# Lipid and metabolite differences between mouse embryonic stem cells and embryonic fibroblasts

This compares pluripotent mouse embryonic stem cells with mouse embryonic fibroblasts, a differentiated mesenchymal cell type. Cold methanol–water extracts were profiled by hydrophilic interaction chromatography with positive-mode electrospray mass spectrometry, covering mainly phospholipids and a few polar metabolites.

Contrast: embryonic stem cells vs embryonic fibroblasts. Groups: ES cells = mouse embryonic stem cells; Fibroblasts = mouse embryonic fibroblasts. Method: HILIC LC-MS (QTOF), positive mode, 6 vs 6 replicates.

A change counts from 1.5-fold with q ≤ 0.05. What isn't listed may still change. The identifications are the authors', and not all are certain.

Of 53 compounds tested, 2 were higher and none lower in “ES cells” than in “Fibroblasts”.

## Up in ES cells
Metabolite,Fold
PC P-36:4,9.4×
PC 38:4,4×

The lipids found higher in the stem cells, the plasmalogen PC P-36:4 and PC 38:4, are polyunsaturated species that likely carry arachidonate. Induced pluripotent stem cells share the same difference. ES cells are often grown on fibroblast feeders, and the study does not say whether feeders were present; a carry-over of feeders would, if anything, dilute the difference.